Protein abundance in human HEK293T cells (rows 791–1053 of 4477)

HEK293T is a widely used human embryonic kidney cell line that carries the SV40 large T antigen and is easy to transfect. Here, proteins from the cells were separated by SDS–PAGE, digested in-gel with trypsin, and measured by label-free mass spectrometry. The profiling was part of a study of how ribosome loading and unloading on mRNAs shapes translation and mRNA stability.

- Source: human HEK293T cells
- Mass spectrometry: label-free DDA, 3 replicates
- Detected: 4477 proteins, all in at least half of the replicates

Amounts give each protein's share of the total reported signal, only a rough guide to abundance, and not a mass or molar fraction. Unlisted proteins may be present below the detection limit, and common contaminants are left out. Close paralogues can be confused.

- Cyclin-dependent kinase 2 (CDK2) [0.018%]
- SWI/SNF complex subunit SMARCC1 (SMARCC1) [0.018%]
- Thymidylate synthase (TYMS) [0.018%]
- Talin-1 (TLN1) [0.018%]
- Insulin-degrading enzyme (IDE) [0.018%]
- Lon protease homolog, mitochondrial (LONP1) [0.018%]
- 3'(2'),5'-bisphosphate nucleotidase 1 (BPNT1) [0.018%]
- DNA-directed RNA polymerase II subunit RPB2 (POLR2B) [0.018%]
- Eukaryotic translation initiation factor 4E (EIF4E) [0.018%]
- Ras-related protein Rab-10 (RAB10) [0.018%]
- Guanine nucleotide-binding protein G(i) subunit alpha-2 (GNAI2) [0.018%]
- WD repeat-containing protein 3 (WDR3) [0.018%]
- Mitogen-activated protein kinase 1 (MAPK1) [0.018%]
- Ras-related protein Rab-14 (RAB14) [0.018%]
- DNA mismatch repair protein Msh6 (MSH6) [0.018%]
- AP-1 complex subunit gamma-1 (AP1G1) [0.018%]
- Far upstream element-binding protein 3 (FUBP3) [0.017%]
- Replication factor C subunit 4 (RFC4) [0.017%]
- PDZ and LIM domain protein 1 (PDLIM1) [0.017%]
- Glycogen debranching enzyme (AGL) [0.017%]
- L-xylulose reductase (DCXR) [0.017%]
- 6-phosphogluconolactonase (PGLS) [0.017%]
- RNA-binding protein RO60 (RO60) [0.017%]
- WD repeat-containing protein 1 (WDR1) [0.017%]
- Ribosomal protein uL30-like (RPL7L1) [0.017%]
- Ribosomal RNA small subunit methyltransferase NEP1 (EMG1) [0.017%]
- RNA-binding protein PNO1 (PNO1) [0.017%]
- Inorganic pyrophosphatase 2, mitochondrial (PPA2) [0.017%]
- 4-trimethylaminobutyraldehyde dehydrogenase (ALDH9A1) [0.017%]
- Small ribosomal subunit protein mS23 (MRPS23) [0.017%]
- Small ribosomal subunit protein mS29 (DAP3) [0.017%]
- Eukaryotic peptide chain release factor GTP-binding subunit ERF3A (GSPT1) [0.017%]
- Cytoskeleton-associated protein 4 (CKAP4) [0.017%]
- Eukaryotic translation initiation factor 3 subunit H (EIF3H) [0.017%]
- Alpha-soluble NSF attachment protein (NAPA) [0.017%]
- Methylosome protein WDR77 (WDR77) [0.017%]
- Nucleolar complex protein 3 homolog (NOC3L) [0.017%]
- tRNA methyltransferase 10 homolog C (TRMT10C) [0.017%]
- DnaJ homolog subfamily B member 1 (DNAJB1) [0.017%]
- MYG1 exonuclease (MYG1) [0.017%]
- ATP synthase F(0) complex subunit f, mitochondrial (ATP5MF) [0.017%]
- DNA fragmentation factor subunit alpha (DFFA) [0.017%]
- Ras-related protein Rap-1b (RAP1B) [0.017%]
- Small ribosomal subunit protein uS2m (MRPS2) [0.017%]
- Ribosome biogenesis protein BRX1 homolog (BRIX1) [0.017%]
- Small ribosomal subunit protein mS22 (MRPS22) [0.017%]
- cAMP-dependent protein kinase type II-alpha regulatory subunit (PRKAR2A) [0.017%]
- Heterochromatin protein 1-binding protein 3 (HP1BP3) [0.016%]
- Signal recognition particle subunit SRP72 (SRP72) [0.016%]
- Coronin-1C (CORO1C) [0.016%]
- Nuclear pore complex protein Nup155 (NUP155) [0.016%]
- Exportin-T (XPOT) [0.016%]
- Exosome complex component RRP41 (EXOSC4) [0.016%]
- Ubiquitin carboxyl-terminal hydrolase isozyme L3 (UCHL3) [0.016%]
- TAR DNA-binding protein 43 (TARDBP) [0.016%]
- Proteasome adapter and scaffold protein ECM29 (ECPAS) [0.016%]
- Proteasome activator complex subunit 1 (PSME1) [0.016%]
- Mitochondrial dicarboxylate carrier (SLC25A10) [0.016%]
- Nuclear pore complex protein Nup107 (NUP107) [0.016%]
- Regulation of nuclear pre-mRNA domain-containing protein 1B (RPRD1B) [0.016%]
- H/ACA ribonucleoprotein complex subunit 1 (GAR1) [0.016%]
- Stalled ribosome sensor GCN1 (GCN1) [0.016%]
- Paraspeckle component 1 (PSPC1) [0.016%]
- COP9 signalosome complex subunit 1 (GPS1) [0.016%]
- Leucine-rich repeat-containing protein 40 (LRRC40) [0.016%]
- Serine/arginine-rich splicing factor 10 (SRSF10) [0.016%]
- Ubiquitin-conjugating enzyme E2 S (UBE2S) [0.016%]
- Glutamate-rich WD repeat-containing protein 1 (GRWD1) [0.016%]
- COP9 signalosome complex subunit 2 (COPS2) [0.016%]
- Hsp90 co-chaperone Cdc37 (CDC37) [0.016%]
- Monofunctional C1-tetrahydrofolate synthase, mitochondrial (MTHFD1L) [0.016%]
- Importin subunit alpha-7 (KPNA6) [0.016%]
- Ubiquitin carboxyl-terminal hydrolase 14 (USP14) [0.016%]
- Histone-binding protein RBBP4 (RBBP4) [0.015%]
- Ribosome biogenesis protein BOP1 (BOP1) [0.015%]
- WD repeat-containing protein 36 (WDR36) [0.015%]
- Aspartate--tRNA ligase, mitochondrial (DARS2) [0.015%]
- Importin-9 (IPO9) [0.015%]
- Nuclear pore complex protein Nup133 (NUP133) [0.015%]
- Aldehyde dehydrogenase X, mitochondrial (ALDH1B1) [0.015%]
- Ras-related protein Rab-6B (RAB6B) [0.015%]
- Protein FAM50A (FAM50A) [0.015%]
- Eukaryotic translation initiation factor 1A, X-chromosomal (EIF1AX) [0.015%]
- Large ribosomal subunit protein mL44 (MRPL44) [0.015%]
- Transducin beta-like protein 3 (TBL3) [0.015%]
- Transformer-2 protein homolog beta (TRA2B) [0.015%]
- Dimethyladenosine transferase (DIMT1) [0.015%]
- Acylglycerol kinase, mitochondrial (AGK) [0.015%]
- BolA-like protein 2 (BOLA2) [0.015%]
- Uridine 5'-monophosphate synthase (UMPS) [0.015%]
- Nuclear transport factor 2 (NUTF2) [0.015%]
- Nuclear pore complex protein Nup160 (NUP160) [0.015%]
- Methylthioribose-1-phosphate isomerase (MRI1) [0.015%]
- Aminopeptidase B (RNPEP) [0.015%]
- NAD(P) transhydrogenase, mitochondrial (NNT) [0.015%]
- Serine/arginine-rich splicing factor 5 (SRSF5) [0.015%]
- U6 snRNA-associated Sm-like protein LSm3 (LSM3) [0.015%]
- Extended synaptotagmin-1 (ESYT1) [0.015%]
- Mitochondrial proton/calcium exchanger protein (LETM1) [0.015%]
- Tubulin beta-2A chain (TUBB2A) [0.015%]
- Signal peptidase complex catalytic subunit SEC11A (SEC11A) [0.015%]
- RNA-binding protein 25 (RBM25) [0.015%]
- Destrin (DSTN) [0.015%]
- Replication protein A 14 kDa subunit (RPA3) [0.015%]
- Eukaryotic translation initiation factor 2A (EIF2A) [0.015%]
- Ribonuclease P protein subunit p30 (RPP30) [0.015%]
- Nardilysin (NRDC) [0.015%]
- Protein unc-45 homolog A (UNC45A) [0.015%]
- BRCA2 and CDKN1A-interacting protein (BCCIP) [0.015%]
- Double-stranded RNA-binding protein Staufen homolog 1 (STAU1) [0.015%]
- Small ribosomal subunit protein mS27 (MRPS27) [0.015%]
- MOB kinase activator 1B (MOB1B) [0.014%]
- Phosphoserine phosphatase (PSPH) [0.014%]
- Proteasome inhibitor PI31 subunit (PSMF1) [0.014%]
- Phosphoribosyl pyrophosphate synthase-associated protein 2 (PRPSAP2) [0.014%]
- Ribonucleoside-diphosphate reductase subunit M2 (RRM2) [0.014%]
- Mitochondrial-processing peptidase subunit alpha (PMPCA) [0.014%]
- Developmentally-regulated GTP-binding protein 1 (DRG1) [0.014%]
- Tubulin beta-4A chain (TUBB4A) [0.014%]
- Polyribonucleotide nucleotidyltransferase 1, mitochondrial (PNPT1) [0.014%]
- Four and a half LIM domains protein 1 (FHL1) [0.014%]
- THO complex subunit 1 (THOC1) [0.014%]
- Mitochondrial import receptor subunit TOM22 homolog (TOMM22) [0.014%]
- Thyroid hormone receptor-associated protein 3 (THRAP3) [0.014%]
- Phosphoglucomutase-1 (PGM1) [0.014%]
- Small ribosomal subunit protein uS19 (RPS15) [0.014%]
- Glycylpeptide N-tetradecanoyltransferase 1 (NMT1) [0.014%]
- Protein phosphatase 1G (PPM1G) [0.014%]
- Dihydrolipoyllysine-residue succinyltransferase component of 2-oxoglutarate dehydrogenase complex, mitochondrial (DLST) [0.014%]
- Coatomer subunit epsilon (COPE) [0.014%]
- GTP-binding protein Rheb (RHEB) [0.014%]
- Actin-related protein 2 (ACTR2) [0.014%]
- CDGSH iron-sulfur domain-containing protein 2 (CISD2) [0.014%]
- Ubiquitin-associated protein 2-like (UBAP2L) [0.014%]
- Nucleolysin TIAR (TIAL1) [0.014%]
- Membrane-associated progesterone receptor component 2 (PGRMC2) [0.014%]
- Casein kinase II subunit beta (CSNK2B) [0.014%]
- Gem-associated protein 4 (GEMIN4) [0.014%]
- Gamma-aminobutyric acid receptor-associated protein-like 2 (GABARAPL2) [0.014%]
- Exosome complex component RRP4 (EXOSC2) [0.014%]
- NADH-ubiquinone oxidoreductase 75 kDa subunit, mitochondrial (NDUFS1) [0.014%]
- Nucleolar transcription factor 1 (UBTF) [0.014%]
- Aconitate hydratase, mitochondrial (ACO2) [0.014%]
- Delta(3,5)-Delta(2,4)-dienoyl-CoA isomerase, mitochondrial (ECH1) [0.014%]
- ADP-ribosylation factor-like protein 8B (ARL8B) [0.014%]
- ATP-dependent 6-phosphofructokinase, platelet type (PFKP) [0.014%]
- Programmed cell death protein 6 (PDCD6) [0.014%]
- Serine/threonine-protein kinase VRK1 (VRK1) [0.014%]
- Hydroxymethylglutaryl-CoA synthase, cytoplasmic (HMGCS1) [0.014%]
- 17S U2 SnRNP complex component HTATSF1 (HTATSF1) [0.014%]
- ATP-binding cassette sub-family F member 1 (ABCF1) [0.014%]
- Very-long-chain (3R)-3-hydroxyacyl-CoA dehydratase 3 (HACD3) [0.014%]
- NADH dehydrogenase [ubiquinone] iron-sulfur protein 2, mitochondrial (NDUFS2) [0.014%]
- Xaa-Pro dipeptidase (PEPD) [0.014%]
- Probable rRNA-processing protein EBP2 (EBNA1BP2) [0.014%]
- UMP-CMP kinase (CMPK1) [0.014%]
- Protein SEC13 homolog (SEC13) [0.014%]
- Dynein axonemal assembly factor 5 (DNAAF5) [0.014%]
- Ribonuclease inhibitor (RNH1) [0.014%]
- Methylosome subunit pICln (CLNS1A) [0.014%]
- Nuclear pore complex protein Nup98-Nup96 (NUP98) [0.014%]
- SRA stem-loop-interacting RNA-binding protein, mitochondrial (SLIRP) [0.014%]
- Eukaryotic translation initiation factor 4H (EIF4H) [0.014%]
- Band 4.1-like protein 2 (EPB41L2) [0.014%]
- Large proline-rich protein BAG6 (BAG6) [0.014%]
- Nucleolar and coiled-body phosphoprotein 1 (NOLC1) [0.014%]
- Glycerol-3-phosphate phosphatase (PGP) [0.014%]
- Clathrin light chain A (CLTA) [0.014%]
- Nucleolar pre-ribosomal-associated protein 1 (URB1) [0.014%]
- MICOS complex subunit MIC19 (CHCHD3) [0.014%]
- Ribosome production factor 2 homolog (RPF2) [0.014%]
- Protein transport protein Sec31A (SEC31A) [0.013%]
- Multifunctional methyltransferase subunit TRM112-like protein (TRMT112) [0.013%]
- Translocon-associated protein subunit alpha (SSR1) [0.013%]
- Rho GDP-dissociation inhibitor 1 (ARHGDIA) [0.013%]
- AH receptor-interacting protein (AIP) [0.013%]
- Nuclear mitotic apparatus protein 1 (NUMA1) [0.013%]
- Large ribosomal subunit protein eL29 (RPL29) [0.013%]
- 14-3-3 protein gamma (YWHAG) [0.013%]
- Casein kinase I isoform alpha (CSNK1A1) [0.013%]
- Ubiquitin-conjugating enzyme E2 T (UBE2T) [0.013%]
- Superoxide dismutase [Mn], mitochondrial (SOD2) [0.013%]
- Proline-, glutamic acid- and leucine-rich protein 1 (PELP1) [0.013%]
- Pre-mRNA-processing factor 6 (PRPF6) [0.013%]
- Nucleolar complex protein 4 homolog (NOC4L) [0.013%]
- Ubiquitin carboxyl-terminal hydrolase 7 (USP7) [0.013%]
- Cytoplasmic dynein 1 heavy chain 1 (DYNC1H1) [0.013%]
- Condensin complex subunit 3 (NCAPG) [0.013%]
- Dynamin-1-like protein (DNM1L) [0.013%]
- pre-rRNA 2'-O-ribose RNA methyltransferase FTSJ3 (FTSJ3) [0.013%]
- tRNA N6-adenosine threonylcarbamoyltransferase (OSGEP) [0.013%]
- Tumor protein D54 (TPD52L2) [0.013%]
- Calcium-binding protein 39 (CAB39) [0.013%]
- Periodic tryptophan protein 2 homolog (PWP2) [0.013%]
- Kinectin (KTN1) [0.013%]
- ATP-dependent DNA helicase Q1 (RECQL) [0.013%]
- Small ribosomal subunit protein uS7m (MRPS7) [0.013%]
- Ribosome biogenesis protein NSA2 homolog (NSA2) [0.013%]
- Nucleolar protein 11 (NOL11) [0.013%]
- Heme oxygenase 2 (HMOX2) [0.013%]
- Large ribosomal subunit protein uL11m (MRPL11) [0.013%]
- Lymphoid-specific helicase (HELLS) [0.013%]
- Ubiquitin carboxyl-terminal hydrolase 10 (USP10) [0.013%]
- U6 snRNA-associated Sm-like protein LSm4 (LSM4) [0.013%]
- Pachytene checkpoint protein 2 homolog (TRIP13) [0.013%]
- Aflatoxin B1 aldehyde reductase member 2 (AKR7A2) [0.013%]
- ATP-binding cassette sub-family D member 3 (ABCD3) [0.013%]
- Alpha-actinin-1 (ACTN1) [0.013%]
- Synaptic vesicle membrane protein VAT-1 homolog (VAT1) [0.013%]
- Mesencephalic astrocyte-derived neurotrophic factor (MANF) [0.013%]
- Large ribosomal subunit protein uL4m (MRPL4) [0.013%]
- ADP-ribosylation factor-like protein 3 (ARL3) [0.013%]
- AP-2 complex subunit alpha-1 (AP2A1) [0.013%]
- AP-3 complex subunit delta-1 (AP3D1) [0.013%]
- MKI67 FHA domain-interacting nucleolar phosphoprotein (NIFK) [0.013%]
- Tyrosine-protein kinase BAZ1B (BAZ1B) [0.013%]
- Superkiller complex protein 8 (SKIC8) [0.013%]
- ERO1-like protein alpha (ERO1A) [0.013%]
- Fatty acid-binding protein 5 (FABP5) [0.013%]
- U3 small nucleolar RNA-associated protein 15 homolog (UTP15) [0.013%]
- RNA-binding protein with serine-rich domain 1 (RNPS1) [0.013%]
- DNA-directed RNA polymerases I, II, and III subunit RPABC1 (POLR2E) [0.013%]
- Selenide, water dikinase 1 (SEPHS1) [0.012%]
- Cytochrome b-c1 complex subunit 7 (UQCRB) [0.012%]
- Enhancer of mRNA-decapping protein 4 (EDC4) [0.012%]
- Protein FAM162A (FAM162A) [0.012%]
- Peptidyl-prolyl cis-trans isomerase NIMA-interacting 4 (PIN4) [0.012%]
- Ubiquitin-like modifier-activating enzyme 6 (UBA6) [0.012%]
- Serine/threonine-protein phosphatase 4 catalytic subunit (PPP4C) [0.012%]
- AP-2 complex subunit beta (AP2B1) [0.012%]
- NADH dehydrogenase [ubiquinone] 1 beta subcomplex subunit 10 (NDUFB10) [0.012%]
- Proteasome subunit beta type-7 (PSMB7) [0.012%]
- Phosducin-like protein 3 (PDCL3) [0.012%]
- Splicing factor 3B subunit 6 (SF3B6) [0.012%]
- Ubiquitin-conjugating enzyme E2 D3 (UBE2D3) [0.012%]
- Voltage-gated monoatomic cation channel TMEM109 (TMEM109) [0.012%]
- Annexin A11 (ANXA11) [0.012%]
- SUMO-conjugating enzyme UBC9 (UBE2I) [0.012%]
- Protein transport protein Sec61 subunit alpha isoform 1 (SEC61A1) [0.012%]
- Large ribosomal subunit protein mL45 (MRPL45) [0.012%]
- Large ribosomal subunit protein eL43 (RPL37A) [0.012%]
- Ragulator complex protein LAMTOR1 (LAMTOR1) [0.012%]
- Treacle protein (TCOF1) [0.012%]
- Cleavage and polyadenylation specificity factor subunit 6 (CPSF6) [0.012%]
- General vesicular transport factor p115 (USO1) [0.012%]
- Sorting nexin-3 (SNX3) [0.012%]
- Cofilin-2 (CFL2) [0.012%]
- Cellular tumor antigen p53 (TP53) [0.012%]
- Isocitrate dehydrogenase [NAD] subunit beta, mitochondrial (IDH3B) [0.012%]
- Pre-mRNA-processing factor 40 homolog A (PRPF40A) [0.012%]
- Signal recognition particle 14 kDa protein (SRP14) [0.012%]
- Phosphatidylinositol transfer protein alpha isoform (PITPNA) [0.012%]
- Mitochondrial import inner membrane translocase subunit TIM50 (TIMM50) [0.012%]
- 7-dehydrocholesterol reductase (DHCR7) [0.012%]
- Small ribosomal subunit protein uS9m (MRPS9) [0.012%]
- ATP synthase F(1) complex subunit delta, mitochondrial (ATP5F1D) [0.012%]
- Barrier-to-autointegration factor (BANF1) [0.012%]
- Ras-related protein Rab-21 (RAB21) [0.012%]
- Putative cytochrome b-c1 complex subunit Rieske-like protein 1 (UQCRFS1P1) [0.012%]
- UDP-N-acetylglucosamine--peptide N-acetylglucosaminyltransferase 110 kDa subunit (OGT) [0.012%]
- Mitochondrial import inner membrane translocase subunit Tim13 (TIMM13) [0.012%]
- NADPH--cytochrome P450 reductase (POR) [0.012%]
- Peptidyl-prolyl cis-trans isomerase H (PPIH) [0.012%]